## Vibrio cholerae VC_2264 – UPF0325 protein VC_2264 [Q9KPU8]

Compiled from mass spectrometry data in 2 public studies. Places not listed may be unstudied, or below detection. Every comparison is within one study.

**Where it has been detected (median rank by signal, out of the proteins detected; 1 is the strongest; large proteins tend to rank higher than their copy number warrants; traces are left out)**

cultured cells	#880 of 2200 (1 study)

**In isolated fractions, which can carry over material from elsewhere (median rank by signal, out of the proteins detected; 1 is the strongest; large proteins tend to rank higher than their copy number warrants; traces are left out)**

cultured cells, membranes	#360 of 1700 (1 study)

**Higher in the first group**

Vibrio cholerae cells; rpoN knockout vs wild type: 2.8-fold (n=4)
Vibrio cholerae cells; luxO knockout vs wild type: 2.2-fold (n=4)
Vibrio cholerae N16961 cells; rpoN knockout vs parent strain: 1.4-fold (n=4)
Vibrio cholerae N16961 cells; hapR complemented vs parent strain: 1.4-fold (n=4)

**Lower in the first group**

Vibrio cholerae cells; luxO and hapR double knockout vs luxO knockout: 2.4-fold (n=4)